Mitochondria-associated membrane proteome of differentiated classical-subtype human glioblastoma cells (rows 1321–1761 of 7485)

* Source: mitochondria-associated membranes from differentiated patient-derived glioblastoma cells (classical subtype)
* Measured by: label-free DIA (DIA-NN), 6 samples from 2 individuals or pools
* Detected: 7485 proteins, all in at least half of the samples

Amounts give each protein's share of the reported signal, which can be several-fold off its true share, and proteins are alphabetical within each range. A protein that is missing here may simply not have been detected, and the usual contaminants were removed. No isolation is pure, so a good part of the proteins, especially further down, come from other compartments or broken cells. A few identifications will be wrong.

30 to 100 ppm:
* AARS2 (Alanine--tRNA ligase, mitochondrial)
* AASS (Alpha-aminoadipic semialdehyde synthase, mitochondrial)
* ABCB7 (Iron-sulfur clusters transporter ABCB7, mitochondrial)
* ABCC4 (ATP-binding cassette sub-family C member 4)
* ABCE1 (ATP-binding cassette sub-family E member 1)
* ABHD10 (Palmitoyl-protein thioesterase ABHD10, mitochondrial)
* ABI1 (Abl interactor 1)
* ACAA2 (3-ketoacyl-CoA thiolase, mitochondrial)
* ACBD5 (Acyl-CoA-binding domain-containing protein 5)
* ACOT13 (Acyl-coenzyme A thioesterase 13)
* ADAM17 (Disintegrin and metalloproteinase domain-containing protein 17)
* ADD3 (Gamma-adducin)
* AFDN (Afadin)
* AGPAT5 (1-acyl-sn-glycerol-3-phosphate acyltransferase epsilon)
* AHCY (Adenosylhomocysteinase)
* AKR1A1 (Aldo-keto reductase family 1 member A1)
* ALDH5A1 (Succinate-semialdehyde dehydrogenase, mitochondrial)
* ALG8 (Dolichyl pyrophosphate Glc1Man9GlcNAc2 alpha-1,3-glucosyltransferase)
* ANKLE2 (Ankyrin repeat and LEM domain-containing protein 2)
* ANKRD26 (Ankyrin repeat domain-containing protein 26)
* ANXA4 (Annexin A4)
* APH1A (Gamma-secretase subunit APH-1A)
* APLP2 (Amyloid beta precursor like protein 2)
* APOOL (MICOS complex subunit MIC27)
* ARB2A (Cotranscriptional regulator ARB2A)
* ARHGDIA (Rho GDP-dissociation inhibitor 1)
* ARHGEF1 (Rho guanine nucleotide exchange factor 1)
* ARMCX3 (Armadillo repeat-containing X-linked protein 3)
* ARPC5 (Actin-related protein 2/3 complex subunit 5)
* ATAD2 (ATPase family AAA domain-containing protein 2)
* ATL2 (Atlastin-2)
* ATP11C (Phospholipid-transporting ATPase IG)
* ATP2B2 (Plasma membrane calcium-transporting ATPase 2)
* ATP5IF1 (ATPase inhibitor, mitochondrial)
* ATP6V0A1 (V-type proton ATPase 116 kDa subunit a 1)
* ATP6V0A2 (V-type proton ATPase 116 kDa subunit a 2)
* ATP6V1B2 (V-type proton ATPase subunit B, brain isoform)
* BACE2 (Beta-secretase 2)
* BAG2 (BAG family molecular chaperone regulator 2)
* BAIAP2 (BAR/IMD domain-containing adapter protein 2)
* BAK1 (Bcl-2 homologous antagonist/killer)
* BCKDHA (2-oxoisovalerate dehydrogenase subunit alpha, mitochondrial)
* BCS1L (Mitochondrial chaperone BCS1)
* BET1 (BET1 homolog)
* BPTF (Nucleosome-remodeling factor subunit BPTF)
* BUB3 (Mitotic checkpoint protein BUB3)
* CAMK2D (Calcium/calmodulin-dependent protein kinase type II subunit delta)
* CAPN5 (Calpain-5)
* CARD19 (Caspase recruitment domain-containing protein 19)
* CARS1 (Cysteine--tRNA ligase, cytoplasmic)
* CASK (Peripheral plasma membrane protein CASK)
* CAST (Calpastatin)
* CBX5 (Chromobox protein homolog 5)
* CCAR2 (Cell cycle and apoptosis regulator protein 2)
* CCDC134 (Coiled-coil domain-containing protein 134)
* CCNY (Cyclin-Y)
* CDC42BPA (Serine/threonine-protein kinase MRCK alpha)
* CDC5L (Cell division cycle 5-like protein)
* CDKAL1 (Threonylcarbamoyladenosine tRNA methylthiotransferase)
* CELF1 (CUGBP Elav-like family member 1)
* CHCHD2 (Coiled-coil-helix-coiled-coil-helix domain-containing protein 2)
* CHMP4B (Charged multivesicular body protein 4b)
* CHST3 (Carbohydrate sulfotransferase 3)
* CISD1 (CDGSH iron-sulfur domain-containing protein 1)
* CLDND1 (Claudin domain-containing protein 1)
* CLIC1 (Chloride intracellular channel protein 1)
* CLN6 (Ceroid-lipofuscinosis neuronal protein 6)
* CLTB (Clathrin light chain B)
* CMAS (N-acylneuraminate cytidylyltransferase)
* CMTM6 (CKLF-like MARVEL transmembrane domain-containing protein 6)
* COA3 (Cytochrome c oxidase assembly factor 3 homolog, mitochondrial)
* COL3A1 (Collagen alpha-1(III) chain)
* COL5A2 (Collagen alpha-2(V) chain)
* COPB2 (Coatomer subunit beta')
* COPG1 (Coatomer subunit gamma-1)
* COX15 (Heme A synthase COX15)
* CPSF7 (Cleavage and polyadenylation specificity factor subunit 7)
* CSE1L (Exportin-2)
* CSRP1 (Cysteine and glycine-rich protein 1)
* CSRP2 (Cysteine and glycine-rich protein 2)
* CSTF2 (Cleavage stimulation factor subunit 2)
* CTCF (Transcriptional repressor CTCF)
* CTSA (Lysosomal protective protein)
* CUL4B (Cullin-4B)
* CUX1 (Protein CASP)
* CYB5A (Cytochrome b5)
* CYB5B (Cytochrome b5 type B)
* CYBRD1 (Plasma membrane ascorbate-dependent reductase CYBRD1)
* DAG1 (Dystroglycan 1)
* DCTN1 (Dynactin subunit 1)
* DDAH1 (N(G),N(G)-dimethylarginine dimethylaminohydrolase 1)
* DDX10 (Probable ATP-dependent RNA helicase DDX10)
* DEGS1 (Sphingolipid delta(4)-desaturase DES1)
* DHRS4 (Dehydrogenase/reductase SDR family member 4)
* DHRS7B (Dehydrogenase/reductase SDR family member 7B)
* DKC1 (H/ACA ribonucleoprotein complex subunit DKC1)
* DNAJC1 (DnaJ homolog subfamily C member 1)
* DNAJC5 (DnaJ homolog subfamily C member 5)
* DOCK7 (Dedicator of cytokinesis protein 7)
* DPM3 (Dolichol-phosphate mannosyltransferase subunit 3)
* DPY19L1 (Protein C-mannosyl-transferase DPY19L1)
* DPYSL3 (Dihydropyrimidinase-related protein 3)
* DYNC1I2 (Cytoplasmic dynein 1 intermediate chain 2)
* DYNC1LI1 (Cytoplasmic dynein 1 light intermediate chain 1)
* ECI1 (Enoyl-CoA delta isomerase 1, mitochondrial)
* EEA1 (Early endosome antigen 1)
* EFEMP1 (EGF-containing fibulin-like extracellular matrix protein 1)
* EIF2AK2 (Interferon-induced, double-stranded RNA-activated protein kinase)
* EIF3L (Eukaryotic translation initiation factor 3 subunit L)
* EIF5A (Eukaryotic translation initiation factor 5A-1)
* EMC10 (ER membrane protein complex subunit 10)
* EMC3 (ER membrane protein complex subunit 3)
* EMC8 (ER membrane protein complex subunit 8)
* EPRS1 (Bifunctional glutamate/proline--tRNA ligase)
* ERLEC1 (Endoplasmic reticulum lectin 1)
* ERMP1 (Endoplasmic reticulum metallopeptidase 1)
* EXOC1 (Exocyst complex component 1)
* EXT2 (Exostosin-2)
* F8 (Coagulation factor VIII)
* FAM184A (Protein FAM184A)
* FARP1 (FERM, ARHGEF and pleckstrin domain-containing protein 1)
* FARSB (Phenylalanine--tRNA ligase beta subunit)
* FDXR (NADPH:adrenodoxin oxidoreductase, mitochondrial)
* FECH (Ferrochelatase, mitochondrial)
* FERMT2 (Fermitin family homolog 2)
* FNDC3A (Fibronectin type-III domain-containing protein 3A)
* FUT8 (Alpha-(1,6)-fucosyltransferase)
* G3BP2 (Ras GTPase-activating protein-binding protein 2)
* G6PD (Glucose-6-phosphate 1-dehydrogenase)
* GALNT1 (Polypeptide N-acetylgalactosaminyltransferase 1)
* GAR1 (H/ACA ribonucleoprotein complex subunit 1)
* GARS1 (Glycine--tRNA ligase)
* GBF1 (Golgi-specific brefeldin A-resistance guanine nucleotide exchange factor 1)
* GCN1 (Stalled ribosome sensor GCN1)
* GDI2 (Rab GDP dissociation inhibitor beta)
* GFM2 (Ribosome-releasing factor 2, mitochondrial)
* GGCX (Vitamin K-dependent gamma-carboxylase)
* GNAI1 (Guanine nucleotide-binding protein G(i) subunit alpha-1)
* GNS (N-acetylglucosamine-6-sulfatase)
* GOLGA3 (Golgin subfamily A member 3)
* GOLGA5 (Golgin subfamily A member 5)
* GPC6 (Glypican-6)
* GPR89A/GPR89B (Golgi pH regulator A)
* GPT2 (Alanine aminotransferase 2)
* GUSB (Beta-glucuronidase)
* H6PD (GDH/6PGL endoplasmic bifunctional protein)
* HARS1 (Histidine--tRNA ligase, cytoplasmic)
* HAS1 (Hyaluronan synthase 1)
* HCFC1 (Host cell factor 1)
* HDHD5 (Haloacid dehalogenase-like hydrolase domain-containing 5)
* HIBCH (3-hydroxyisobutyryl-CoA hydrolase, mitochondrial)
* HMCN1 (Hemicentin-1)
* HMGN2 (Non-histone chromosomal protein HMG-17)
* HNRNPF (Heterogeneous nuclear ribonucleoprotein F)
* HNRNPH2 (Heterogeneous nuclear ribonucleoprotein H2)
* HRAS (GTPase HRas)
* HS2ST1 (Heparan sulfate 2-O-sulfotransferase 1)
* HSD17B11 (Estradiol 17-beta-dehydrogenase 11)
* HSP90AB2P (Putative heat shock protein HSP 90-beta 2)
* HSPA13 (Heat shock 70 kDa protein 13)
* HSPA4 (Heat shock 70 kDa protein 4)
* IARS1 (Isoleucine--tRNA ligase, cytoplasmic)
* IFT88 (Intraflagellar transport protein 88 homolog)
* IGSF3 (Immunoglobulin superfamily member 3)
* IK (Protein Red)
* IL13RA2 (Interleukin-13 receptor subunit alpha-2)
* IPO7 (Importin-7)
* ITGA7 (Integrin alpha-7)
* ITGB8 (Integrin beta-8)
* ITPR3 (Inositol 1,4,5-trisphosphate-gated calcium channel ITPR3)
* JAK1 (Tyrosine-protein kinase JAK1)
* JUNB (Transcription factor JunB)
* KANK2 (KN motif and ankyrin repeat domain-containing protein 2)
* KDM2A (Lysine-specific demethylase 2A)
* KIF13B (Kinesin-like protein KIF13B)
* KIF2A (Kinesin-like protein KIF2A)
* KIF2C (Kinesin-like protein KIF2C)
* LAMA5 (Laminin subunit alpha-5)
* LAMTOR1 (Ragulator complex protein LAMTOR1)
* LARS2 (Leucine--tRNA ligase, mitochondrial)
* LASP1 (LIM and SH3 domain protein 1)
* LCLAT1 (Lysocardiolipin acyltransferase 1)
* LIMS1 (LIM and senescent cell antigen-like-containing domain protein 1)
* LOXL2 (Lysyl oxidase homolog 2)
* LPCAT2 (Lysophosphatidylcholine acyltransferase 2)
* LPCAT3 (Lysophospholipid acyltransferase 5)
* LRP1 (Prolow-density lipoprotein receptor-related protein 1)
* LRRC7 (Leucine-rich repeat-containing protein 7)
* MAIP1 (m-AAA protease-interacting protein 1, mitochondrial)
* MAN1A2 (Mannosyl-oligosaccharide 1,2-alpha-mannosidase IB)
* MAP7D1 (MAP7 domain-containing protein 1)
* MAPRE1 (Microtubule-associated protein RP/EB family member 1)
* MARCHF5 (E3 ubiquitin-protein ligase MARCHF5)
* MBNL1 (Muscleblind-like protein 1)
* MCM3 (DNA replication licensing factor MCM3)
* MFF (Mitochondrial fission factor)
* MFGE8 (Lactadherin)
* MGAT2 (Alpha-1,6-mannosyl-glycoprotein 2-beta-N-acetylglucosaminyltransferase)
* MICU1 (Calcium uptake protein 1, mitochondrial)
* MICU2 (Calcium uptake protein 2, mitochondrial)
* MIPEP (Mitochondrial intermediate peptidase)
* MMGT1 (ER membrane protein complex subunit 5)
* MMP14 (Matrix metalloproteinase-14)
* MPST (3-mercaptopyruvate sulfurtransferase)
* MRE11 (Double-strand break repair protein MRE11)
* MREG (Melanoregulin)
* MRPL11 (Large ribosomal subunit protein uL11m)
* MRPL4 (Large ribosomal subunit protein uL4m)
* MRPS22 (Small ribosomal subunit protein mS22)
* MRPS27 (Small ribosomal subunit protein mS27)
* MRPS28 (Small ribosomal subunit protein bS1m)
* MRPS34 (Small ribosomal subunit protein mS34)
* MRPS5 (Small ribosomal subunit protein uS5m)
* MRPS7 (Small ribosomal subunit protein uS7m)
* MRPS9 (Small ribosomal subunit protein uS9m)
* MRRF (Ribosome-recycling factor, mitochondrial)
* MSH2 (DNA mismatch repair protein Msh2)
* MT-ATP6 (ATP synthase F(0) complex subunit a)
* MTA2 (Metastasis-associated protein MTA2)
* MTX2 (Metaxin-2)
* MYBBP1A (Myb-binding protein 1A)
* MYLK (Myosin light chain kinase, smooth muscle)
* MYO18A (Unconventional myosin-XVIIIa)
* MYO9B (Unconventional myosin-IXb)
* NADK2 (NAD kinase 2, mitochondrial)
* NAT10 (RNA cytidine acetyltransferase)
* NAT14 (Probable N-acetyltransferase 14)
* NCBP1 (Nuclear cap-binding protein subunit 1)
* NCKIPSD (NCK-interacting protein with SH3 domain)
* NDUFA5 (NADH dehydrogenase [ubiquinone] 1 alpha subcomplex subunit 5)
* NDUFA6 (NADH dehydrogenase [ubiquinone] 1 alpha subcomplex subunit 6)
* NDUFA8 (NADH dehydrogenase [ubiquinone] 1 alpha subcomplex subunit 8)
* NDUFAF4 (NADH dehydrogenase [ubiquinone] 1 alpha subcomplex assembly factor 4)
* NDUFB5 (NADH dehydrogenase [ubiquinone] 1 beta subcomplex subunit 5, mitochondrial)
* NDUFB6 (NADH dehydrogenase [ubiquinone] 1 beta subcomplex subunit 6)
* NDUFS7 (NADH dehydrogenase [ubiquinone] iron-sulfur protein 7, mitochondrial)
* NDUFV2 (NADH dehydrogenase [ubiquinone] flavoprotein 2, mitochondrial)
* NEXN (Nexilin)
* NFIC (Nuclear factor 1 C-type)
* NHERF1 (Na(+)/H(+) exchange regulatory cofactor NHE-RF1)
* NIPBL (Nipped-B-like protein)
* NLN (Neurolysin, mitochondrial)
* NMD3 (60S ribosomal export protein NMD3)
* NOC2L (Nucleolar complex protein 2 homolog)
* NPC1 (NPC intracellular cholesterol transporter 1)
* NRM (Nurim)
* NSUN2 (RNA cytosine C(5)-methyltransferase NSUN2)
* NUDC (Nuclear migration protein nudC)
* NUP153 (Nuclear pore complex protein Nup153)
* NUP43 (Nucleoporin Nup43)
* NUP85 (Nuclear pore complex protein Nup85)
* NUP88 (Nuclear pore complex protein Nup88)
* ORC2 (Origin recognition complex subunit 2)
* ORC3 (Origin recognition complex subunit 3)
* ORMDL2 (ORM1-like protein 2)
* OS9 (Protein OS-9)
* P3H2 (Prolyl 3-hydroxylase 2)
* P3H4 (Endoplasmic reticulum protein SC65)
* PABPC4 (Polyadenylate-binding protein 4)
* PABPN1 (Polyadenylate-binding protein 2)
* PACSIN2 (Protein kinase C and casein kinase substrate in neurons protein 2)
* PACSIN3 (Protein kinase C and casein kinase substrate in neurons protein 3)
* PALS2 (Protein PALS2)
* PAM16 (Mitochondrial import inner membrane translocase subunit TIM16)
* PARK7 (Parkinson disease protein 7)
* PARVA (Alpha-parvin)
* PC (Pyruvate carboxylase, mitochondrial)
* PCDHGB5 (Protocadherin gamma-B5)
* PCDHGC3 (Protocadherin gamma-C3)
* PCK2 (Phosphoenolpyruvate carboxykinase [GTP], mitochondrial)
* PCSK1 (Neuroendocrine convertase 1)
* PDCD11 (Protein RRP5 homolog)
* PDPR (Pyruvate dehydrogenase phosphatase regulatory subunit, mitochondrial)
* PEX11B (Peroxisomal membrane protein 11B)
* PEX16 (Peroxisomal membrane protein PEX16)
* PHF2 (Lysine-specific demethylase PHF2)
* PLEKHA5 (Pleckstrin homology domain-containing family A member 5)
* PLGRKT (Plasminogen receptor (KT))
* PLIN3 (Perilipin-3)
* PLRG1 (Pleiotropic regulator 1)
* PLXND1 (Plexin-D1)
* PML (Protein PML)
* PNN (Pinin)
* POGLUT1 (Protein O-glucosyltransferase 1)
* POGLUT3 (Protein O-glucosyltransferase 3)
* POLR2C (DNA-directed RNA polymerase II subunit RPB3)
* POLRMT (DNA-directed RNA polymerase, mitochondrial)
* PPFIBP1 (Liprin-beta-1)
* PRKACA (cAMP-dependent protein kinase catalytic subunit alpha)
* PRP4K (Serine/threonine-protein kinase PRP4 homolog)
* PSMA1 (Proteasome subunit alpha type-1)
* PSMB7 (Proteasome subunit beta type-7)
* PSMC2 (26S proteasome regulatory subunit 7)
* PTDSS2 (Phosphatidylserine synthase 2)
* PTPRJ (Receptor-type tyrosine-protein phosphatase eta)
* PURB (Transcriptional regulator protein Pur-beta)
* PUS1 (Pseudouridylate synthase 1 homolog)
* PYGB (Glycogen phosphorylase, brain form)
* QKI (KH domain-containing RNA-binding protein QKI)
* QPCTL (Glutaminyl-peptide cyclotransferase-like protein)
* QRSL1 (Glutamyl-tRNA(Gln) amidotransferase subunit A, mitochondrial)
* RAB22A (Ras-related protein Rab-22A)
* RAB24 (Ras-related protein Rab-24)
* RAB39A (Ras-related protein Rab-39A)
* RAB5A (Ras-related protein Rab-5A)
* RAB5B (Ras-related protein Rab-5B)
* RABL3 (Rab-like protein 3)
* RACK1 (Small ribosomal subunit protein RACK1)
* RAP1A (Ras-related protein Rap-1A)
* RARS2 (Probable arginine--tRNA ligase, mitochondrial)
* RBM27 (RNA-binding protein 27)
* RBM39 (RNA-binding protein 39)
* RBM4 (RNA-binding protein 4)
* RBMS3 (RNA-binding motif, single-stranded-interacting protein 3)
* RDH14 (Retinol dehydrogenase 14)
* RETREG3 (Reticulophagy regulator 3)
* RFC3 (Replication factor C subunit 3)
* RFT1 (Man(5)GlcNAc(2)-PP-dolichol translocation protein RFT1)
* RNPS1 (RNA-binding protein with serine-rich domain 1)
* RP2 (Protein XRP2)
* RPS12 (Small ribosomal subunit protein eS12)
* RUVBL2 (RuvB-like 2)
* S100A6 (Protein S100-A6)
* SAMD9 (Sterile alpha motif domain-containing protein 9)
* SAP18 (Histone deacetylase complex subunit SAP18)
* SAR1A (Small COPII coat GTPase SAR1A)
* SARNP (SAP domain-containing ribonucleoprotein)
* SBDS (Ribosome maturation protein SBDS)
* SBF2 (Myotubularin-related protein 13)
* SCYL1 (N-terminal kinase-like protein)
* SEC31A (Protein transport protein Sec31A)
* SEPTIN10 (Septin-10)
* SERPINA3 (Alpha-1-antichymotrypsin)
* SET (Protein SET)
* SF3A2 (Splicing factor 3A subunit 2)
* SH3BP4 (SH3 domain-binding protein 4)
* SH3GLB1 (Endophilin-B1)
* SIX5 (Homeobox protein SIX5)
* SLC12A4 (Solute carrier family 12 member 4)
* SLC16A2 (Monocarboxylate transporter 8)
* SLC1A4 (Neutral amino acid transporter A)
* SLC22A4 (Solute carrier family 22 member 4)
* SLC25A29 (Mitochondrial basic amino acids transporter)
* SLC25A46 (Mitochondrial outer membrane protein SLC25A46)
* SLC27A3 (Long-chain fatty acid transport protein 3)
* SLC29A1 (Equilibrative nucleoside transporter 1)
* SLC35B1 (Solute carrier family 35 member B1)
* SLC35E1 (Solute carrier family 35 member E1)
* SLC38A2 (Sodium-coupled neutral amino acid symporter 2)
* SLC38A3 (Sodium-coupled neutral amino acid transporter 3)
* SLC4A10 (Sodium-driven chloride bicarbonate exchanger)
* SLC4A2 (Anion exchange protein 2)
* SMAGP (Small cell adhesion glycoprotein)
* SMARCAL1 (SWI/SNF-related matrix-associated actin-dependent regulator of chromatin subfamily A-like protein 1)
* SMARCB1 (SWI/SNF-related matrix-associated actin-dependent regulator of chromatin subfamily B member 1)
* SMARCD2 (SWI/SNF-related matrix-associated actin-dependent regulator of chromatin subfamily D member 2)
* SNRPA1 (U2 small nuclear ribonucleoprotein A')
* SNRPB (Small nuclear ribonucleoprotein-associated proteins B and B')
* SNRPD2 (Small nuclear ribonucleoprotein Sm D2)
* SNW1 (SNW domain-containing protein 1)
* SORT1 (Sortilin)
* SPATS2 (Spermatogenesis-associated serine-rich protein 2)
* SPECC1L (Cytospin-A)
* SPPL2A (Signal peptide peptidase-like 2A)
* SPR (Sepiapterin reductase)
* SPTLC2 (Serine palmitoyltransferase 2)
* SRBD1 (S1 RNA-binding domain-containing protein 1)
* SRP54 (Signal recognition particle subunit SRP54)
* SRSF10 (Serine/arginine-rich splicing factor 10)
* STAT1 (Signal transducer and activator of transcription 1-alpha/beta)
* STAT3 (Signal transducer and activator of transcription 3)
* STAU1 (Double-stranded RNA-binding protein Staufen homolog 1)
* STRA6 (Receptor for retinol uptake STRA6)
* STX12 (Syntaxin-12)
* SUMO1 (Small ubiquitin-related modifier 1)
* SUMO2 (Small ubiquitin-related modifier 2)
* SUN1 (SUN domain-containing protein 1)
* SYNE1 (Nesprin-1)
* SYNJ2BP (Synaptojanin-2-binding protein)
* SYVN1 (E3 ubiquitin-protein ligase synoviolin)
* TACO1 (Translational activator of cytochrome c oxidase 1)
* TAF2 (Transcription initiation factor TFIID subunit 2)
* TAGLN2 (Transgelin-2)
* TARS1 (Threonine--tRNA ligase 1, cytoplasmic)
* TENM3 (Teneurin-3)
* TEX2 (Testis-expressed protein 2)
* TEX264 (Testis-expressed protein 264)
* THEM6 (Protein THEM6)
* THRAP3 (Thyroid hormone receptor-associated protein 3)
* TIMM29 (Mitochondrial import inner membrane translocase subunit Tim29)
* TJP2 (Tight junction protein 2)
* TMBIM6 (Bax inhibitor 1)
* TMED1 (Transmembrane emp24 domain-containing protein 1)
* TMED5 (Transmembrane emp24 domain-containing protein 5)
* TMEM161B (Transmembrane protein 161B)
* TMEM223 (Transmembrane protein 223)
* TMEM70 (Transmembrane protein 70, mitochondrial)
* TMEM87A (Transmembrane protein 87A)
* TNRC18 (Trinucleotide repeat-containing gene 18 protein)
* TOR1B (Torsin-1B)
* TP53BP1 (TP53-binding protein 1)
* TPM3 (Tropomyosin alpha-3 chain)
* TPST1 (Protein-tyrosine sulfotransferase 1)
* TPST2 (Protein-tyrosine sulfotransferase 2)
* TRIO (Triple functional domain protein)
* TRMT10C (tRNA methyltransferase 10 homolog C)
* TRRAP (Transformation/transcription domain-associated protein)
* TSPAN3 (Tetraspanin-3)
* TSPO (Translocator protein)
* TTC7B (Tetratricopeptide repeat protein 7B)
* TUBA4B (Tubulin-like protein alpha-4B)
* TUBB6 (Tubulin beta-6 chain)
* TUBG1 (Tubulin gamma-1 chain)
* TUT4 (Terminal uridylyltransferase 4)
* TXNDC15 (Thioredoxin domain-containing protein 15)
* U2AF1 (Splicing factor U2AF 35 kDa subunit)
* U2AF2 (Splicing factor U2AF 65 kDa subunit)
* UBA1 (Ubiquitin-like modifier-activating enzyme 1)
* UBAC2 (Ubiquitin-associated domain-containing protein 2)
* UFSP2 (Ufm1-specific protease 2)
* UHRF1 (E3 ubiquitin-protein ligase UHRF1)
* UPF1 (Regulator of nonsense transcripts 1)
* UQCR10 (Cytochrome b-c1 complex subunit 9)
* UQCRQ (Cytochrome b-c1 complex subunit 8)
* VANGL1 (Vang-like protein 1)
* VARS1 (Valine--tRNA ligase)
* VKORC1L1 (Vitamin K epoxide reductase complex subunit 1-like protein 1)
* VMP1 (Vacuole membrane protein 1)
* VPS45 (Vacuolar protein sorting-associated protein 45)
* WASHC5 (WASH complex subunit 5)
* WDR5 (WD repeat-containing protein 5)
* WFS1 (Wolframin)
* XAB2 (Pre-mRNA-splicing factor SYF1)
* XPO1 (Exportin-1)
* YIF1A (Protein YIF1A)
* YIF1B (Protein YIF1B)
* ZC3HAV1 (Zinc finger CCCH-type antiviral protein 1)
* ZFR (Zinc finger RNA-binding protein)
* ZMYND8 (MYND-type zinc finger-containing chromatin reader ZMYND8)
* ZNF326 (DBIRD complex subunit ZNF326)
* ZNF638 (Zinc finger protein 638)